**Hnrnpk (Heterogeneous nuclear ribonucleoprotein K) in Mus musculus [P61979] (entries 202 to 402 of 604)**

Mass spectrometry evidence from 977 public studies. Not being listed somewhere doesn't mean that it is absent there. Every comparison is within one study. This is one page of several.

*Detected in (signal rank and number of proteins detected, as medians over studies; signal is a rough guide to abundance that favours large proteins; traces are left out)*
- leukemia stem cells; #180 of 6100 (2 studies, 86 to 280)
- gonadal adipose tissue; #190 of 6400 (1 study)
- heart endothelial cells; #67 of 820 (1 study)
- peritoneal macrophages; #190 of 6800 (1 study)
- mixed forebrain culture; #140 of 3300 (1 study)
- small intestine epithelium; #150 of 4200 (2 studies, 85 to 220)
- pancreatic cancer organoids; #170 of 5100 (1 study)
- cerebellum; #140 of 3500 (12 studies, middle half 110 to 220)
- lung; #170 of 5000 (21 studies, middle half 120 to 270)
- dorsal root ganglion; #210 of 7900 (3 studies, 170 to 310)
- C2C12 myotubes; #150 of 3700 (4 studies, 64 to 650)
- pericytes; #170 of 5000 (1 study)
- lung endothelial cells; #73 of 900 (1 study)
- lung adenocarcinoma cells; #180 of 5500 (1 study)
- lung fibroblasts; #210 of 7100 (1 study)
- ML-1 cells; #210 of 7000 (1 study)
- lung tumor-derived cells; #110 of 1800 (1 study)
- TtT/GF cells; #110 of 2000 (1 study)
- colon tuft cells; #73 of 830 (1 study)
- ileum (Mus musculus with Schistosoma mansoni); #84 of 1100 (1 study)
- spinal cord macrophages; #240 of 8400 (1 study)
- colon epithelial cells; #180 of 4700 (5 studies, 42 to 450)
- hepatocellular carcinoma tumor; #88 of 1100 (1 study)
- jejunum; #180 of 4500 (4 studies, 61 to 650)
- monocytic MDSCs; #120 of 1900 (1 study)
- Paneth cells; #180 of 4600 (1 study)
- splenic red pulp macrophages; #220 of 6400 (1 study)
- colon enterocytes; #110 of 1500 (1 study)
- bone marrow-derived macrophages; #170 of 3600 (13 studies, middle half 150 to 190)
- skin; #140 of 2600 (4 studies, 110 to 410)
- gastric epithelial cells; #190 of 4400 (1 study)
- lung neutrophils; #180 of 4000 (2 studies, 170 to 200)
- thalamus; #210 of 5200 (2 studies)
- Paneth cells (Mus musculus with Salmonella enterica); #200 of 4600 (1 study)
- paw skin; #240 of 6900 (2 studies, 230 to 260)
- seminal vesicle; #71 of 560 (1 study)
- trachea; #110 of 1300 (1 study)
- primary hepatocytes; #220 of 4900 (2 studies, 140 to 300)
- aortic root; #160 of 2400 (1 study)
- bone marrow-derived dendritic cells; #170 of 2900 (2 studies, 130 to 220)
- cerebral cortex; #220 of 4400 (16 studies, middle half 160 to 290)
- brain; #220 of 4400 (48 studies, middle half 170 to 280)
- aortic arch; #140 of 1900 (2 studies, 130 to 160)
- colon; #190 of 3400 (11 studies, middle half 110 to 220)
- Hoxb8-derived macrophages; #240 of 5100 (2 studies, 210 to 260)
- brainstem; #240 of 5000 (2 studies, 140 to 330)
- J774A.1 cells; #190 of 3200 (2 studies, 92 to 290)
- osteoclasts; #200 of 3400 (1 study)
- cultured hippocampal neurons; #230 of 4400 (1 study)
- dentate gyrus; #210 of 3800 (2 studies, 160 to 260)
- hypothalamus; #220 of 3900 (9 studies, middle half 180 to 280)
- LLC cells; #260 of 5500 (1 study)
- pancreas; #240 of 4800 (4 studies, 140 to 440)
- B16 cells; #270 of 5600 (1 study)
- hippocampus; #230 of 4000 (46 studies, middle half 180 to 300)
- immortalized macrophages; #160 of 1900 (1 study)
- N9 microglia; #290 of 6300 (1 study)
- prostate; #210 of 3100 (2 studies, 190 to 230)
- prefrontal cortex; #280 of 5600 (4 studies, 170 to 380)
- oocytes and preimplantation embryos; #190 of 2600 (1 study)
- hippocampal slice culture; #160 of 1800 (1 study)
- pulmonary artery smooth muscle cells; #180 of 2200 (1 study)
- striatum; #260 of 4700 (11 studies, middle half 220 to 390)
- myeloid-derived suppressor cells; #71 of 340 (1 study)
- kidney; #270 of 4800 (28 studies, middle half 230 to 370)
- bone marrow myeloid cells; #67 of 300 (1 study)
- embryo; #290 of 5400 (2 studies, 31 to 550)
- right atrium; #300 of 5500 (2 studies, 290 to 300)
- periodontal ligament; #89 of 500 (1 study)
- motor cortex; #180 of 2100 (1 study)
- kidney cortex; #170 of 1700 (2 studies, 72 to 260)
- adipose tissue; #330 of 6500 (1 study)
- subcutaneous white adipose tissue; #320 of 6100 (3 studies, 180 to 330)
- submandibular gland; #250 of 3900 (1 study)
- left atrium; #300 of 5300 (2 studies, 280 to 320)
- skeletal muscle endothelial cells; #120 of 810 (1 study)
- cortex; #210 of 2500 (5 studies, 170 to 1800)
- spinal cord; #240 of 3300 (6 studies, 140 to 470)
- embryonic heart ventricle; #96 of 500 (1 study)
- colonic mucus; #170 of 1500 (1 study)
- Renca cells; #130 of 920 (1 study)
- ventral mesencephalon; #170 of 1500 (1 study)
- frontal cortex; #290 of 4200 (3 studies, 160 to 600)
- humerus; #71 of 240 (1 study)
- liver-recruited macrophages; #320 of 4600 (1 study)
- morula; #230 of 2400 (4 studies, 180 to 300)
- brain interstitial fluid; #100 of 510 (1 study)
- muscle; #280 of 3500 (3 studies, 270 to 390)
- cornea; #150 of 1000 (2 studies, 83 to 220)
- medial prefrontal cortex; #240 of 2400 (1 study)
- lacrimal gland; #180 of 1500 (1 study)
- visceral adipose tissue; #380 of 6300 (2 studies, 140 to 620)
- corpus callosum; #350 of 5100 (2 studies, 310 to 380)
- nucleus accumbens; #200 of 1700 (4 studies, 180 to 240)
- caudate putamen; #190 of 1500 (1 study)
- late 1-cell embryo; #360 of 5200 (2 studies, 310 to 400)
- epididymal white adipose tissue; #350 of 4800 (5 studies, 240 to 430)
- bone marrow-derived dendritic cells (Mus musculus with Murine coronavirus); #250 of 2600 (1 study)
- ear dermis; #230 of 2000 (1 study)
- cortical astrocytes; #320 of 3900 (2 studies, 290 to 360)
- sciatic nerve; #380 of 5500 (6 studies, 160 to 2000)
- late 2-cell embryo; #380 of 5200 (2 studies, 340 to 420)
- kidney (Mus musculus with Mouse kidney parvovirus); #240 of 2100 (1 study)
- aorta; #280 of 2800 (6 studies, 180 to 430)
- cerebral microvessels; #250 of 2300 (1 study)
- medial forebrain bundle; #210 of 1500 (1 study)
- liver; #360 of 4500 (97 studies, middle half 260 to 450)
- thoracic aorta; #370 of 4400 (2 studies, 340 to 400)
- middle cerebral artery; #180 of 1100 (1 study)
- diaphragm; #440 of 6100 (1 study)
- circle of Willis; #360 of 4000 (1 study)
- intestinal crypt (Paneth cell-enriched); #180 of 1000 (1 study)
- hepatocytes; #360 of 3900 (5 studies, 160 to 440)
- MC3T3 cells; #130 of 480 (1 study)
- MII oocytes; #430 of 5200 (3 studies, 320 to 580)
- right ventricle; #410 of 4800 (4 studies, 400 to 490)
- back skin dermis; #270 of 1900 (1 study)
- ventral tegmental area; #370 of 3200 (1 study)
- bone marrow-derived macrophages (Mus musculus with Mycobacterium avium); #300 of 2100 (1 study)
- brown adipose tissue; #420 of 3800 (12 studies, middle half 370 to 520)
- synovial fluid; #300 of 2000 (1 study)
- LSK hematopoietic stem and progenitor cells; #280 of 1500 (1 study)
- heart infarct border zone; #380 of 2900 (1 study)
- subcutaneous adipose tissue; #560 of 6200 (2 studies, 300 to 830)
- left ventricle; #480 of 4600 (7 studies, 250 to 550)
- heart; #420 of 3400 (38 studies, middle half 340 to 490)
- muscle-tendon junction; #430 of 3400 (1 study)
- plantaris muscle; #130 of 300 (1 study)
- tendon; #410 of 3000 (2 studies, 360 to 450)
- cornea (Mus musculus with Homo sapiens); #220 of 830 (1 study)
- heart left ventricle; #360 of 2200 (7 studies, 270 to 1600)
- intestinal crypts; #480 of 3800 (2 studies, 410 to 550)
- kidney tubules; #630 of 6100 (2 studies, 300 to 950)
- oocytes; #370 of 2000 (7 studies, 81 to 1200)
- skeletal muscle; #480 of 3200 (17 studies, middle half 350 to 650)
- 8-cell embryo; #370 of 1900 (4 studies, 230 to 480)
- intestinal villus; #270 of 1000 (1 study)
- flexor digitorum brevis muscle; #350 of 1700 (1 study)
- small mesenteric artery; #290 of 1100 (1 study)
- soleus muscle; #520 of 3500 (8 studies, middle half 430 to 610)
- saliva; #490 of 2700 (1 study)
- extensor digitorum longus muscle; #570 of 3400 (2 studies, 440 to 700)
- intestinal smooth muscle; #300 of 960 (1 study)
- cardiomyocytes; #420 of 1800 (3 studies, 410 to 520)
- J774A.1 cells (Mus musculus with Mycobacterium smegmatis); #200 of 390 (1 study)
- 4-cell embryo; #420 of 1700 (4 studies, 290 to 500)
- triceps brachii muscle; #460 of 2000 (1 study)
- rectus femoris muscle; #540 of 2700 (1 study)
- 1-cell embryo; #460 of 2000 (2 studies, 380 to 550)
- germinal vesicle oocytes; #640 of 3800 (2 studies, 250 to 1000)
- reticulocytes; #460 of 2000 (1 study)
- cecal submucosal edema; #480 of 2100 (1 study)
- lens fiber cells; #510 of 2300 (1 study)
- bronchoalveolar lavage fluid; #490 of 1900 (2 studies, 430 to 560)
- gastrocnemius muscle; #630 of 3100 (6 studies, 450 to 840)
- 2-cell embryo; #490 of 1800 (2 studies, 400 to 580)
- full-grown oocytes; #650 of 3200 (2 studies, 410 to 880)
- tibialis anterior muscle; #510 of 1900 (4 studies, 260 to 820)
- nucleus pulposus; #760 of 4300 (1 study)
- cecal contents (microbial community with Mus musculus); #540 of 1800 (1 study)
- superior mesenteric artery; #640 of 2400 (1 study)
- Purkinje cells; #740 of 2600 (1 study)
- amniotic fluid; #340 of 530 (1 study)
- blood plasma; #510 of 1100 (3 studies, 180 to 700)
- skeletal muscle fibers; #660 of 1700 (2 studies, 300 to 1000)
- quadriceps muscle; #910 of 3100 (3 studies, 500 to 1400)
- ascites; #640 of 1500 (2 studies, 620 to 660)
- tear fluid; #640 of 1300 (2 studies, 570 to 710)
- metaphase II oocytes; #720 of 1600 (1 study)
- sperm; #1200 of 4200 (3 studies, 750 to 1300)
- cerebrospinal fluid; #960 of 2000 (2 studies, 850 to 1100)
- urine; #1100 of 2000 (1 study)
- hippocampal graft (Homo sapiens with Mus musculus); #3000 of 7600 (1 study)
- alveolar macrophages; #2300 of 4000 (1 study)

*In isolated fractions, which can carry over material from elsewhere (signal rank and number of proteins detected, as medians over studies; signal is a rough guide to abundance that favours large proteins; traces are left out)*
- early differentiated embryonic stem cells, chromatin; #8 of 4200 (1 study)
- liver, nucleus; #8 of 2800 (1 study)
- embryonic stem cells, nuclear extract; #10 of 3200 (2 studies, 10 to 11)
- pachytene/diplotene/diakinesis spermatocytes, chromatin; #10 of 2000 (1 study)
- brain, nucleus; #9 of 1600 (2 studies, 4 to 14)
- iKras PDAC cells, RNA-bound proteins (OOPS interface); #13 of 2200 (1 study)
- epiblast stem cells, chromatin; #18 of 4000 (1 study)
- pancreas, soluble fraction; #21 of 4000 (1 study)
- embryonic stem cells, nucleus; #22 of 4200 (3 studies, 18 to 25)
- embryonic stem cells, chromatin; #25 of 3500 (5 studies, 10 to 92)
- kidney, nuclear extract; #37 of 7200 (1 study)
- liver, nuclear extract; #38 of 6500 (1 study)
- C2C12 cells, nucleus; #42 of 5800 (1 study)
- retina outer nuclear layer, outer nuclear layer; #34 of 3200 (1 study)
- pluripotent stem cells, chromatin; #49 of 5600 (1 study)
- retina, membranes; #36 of 2600 (2 studies, 23 to 49)
- lung, nuclear extract; #65 of 7400 (1 study)
- mesothelial cells, membranes; #64 of 6000 (1 study)
- hepatic stellate cells, membranes; #57 of 3900 (1 study)
- liver, extracellular matrix; #49 of 2800 (1 study)
- embryonic stem cells, cytosol; #53 of 3300 (1 study)
- Neuro-2a cells, insoluble fraction; #26 of 800 (1 study)
- C2C12 cells, cytoplasm; #84 of 6900 (1 study)
- bone marrow, membranes; #93 of 8500 (1 study)
- cortical neurons, membranes; #45 of 1900 (1 study)
- leptotene/zygotene spermatocytes, chromatin; #42 of 1700 (1 study)
- brain, pericentric heterochromatin; #59 of 2800 (1 study)